Title: A0A0D9S0A1 S-adenosyl-L-methionine-dependent tRNA 4-demethylwyosine synthase TYW1 in Chlorocebus sabaeus

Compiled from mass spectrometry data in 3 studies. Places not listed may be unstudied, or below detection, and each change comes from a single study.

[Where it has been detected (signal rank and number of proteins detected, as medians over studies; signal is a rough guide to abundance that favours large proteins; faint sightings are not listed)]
• Vero E6 cells — rank 2700 of 5100 (2 studies, 2300 to 3100)
• Vero E6 cells (Chlorocebus sabaeus with Severe acute respiratory syndrome coronavirus 2) — rank 3200 of 6100 (1 study)
• COS-7 cells — rank 5400 of 7900 (1 study)